CYB5R3 NADH-cytochrome b5 reductase in Chlorocebus sabaeus

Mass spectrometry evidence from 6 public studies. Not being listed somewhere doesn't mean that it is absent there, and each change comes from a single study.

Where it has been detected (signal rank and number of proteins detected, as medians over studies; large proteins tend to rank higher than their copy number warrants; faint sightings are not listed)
- COS-7 cells | #1200 of 7900 (1 study)
- Vero E6 cells (Chlorocebus sabaeus with Severe acute respiratory syndrome coronavirus 2) | #960 of 4300 (4 studies, 190 to 3500)
- Vero E6 cells | #2100 of 5100 (2 studies, 640 to 3600)

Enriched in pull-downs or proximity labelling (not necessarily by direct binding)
- anti-GFP pull-downs from transfected COS7 cells; GFP-Rac1 P29S/Q61L pull-down vs GFP alone: 3.5-fold (n=3)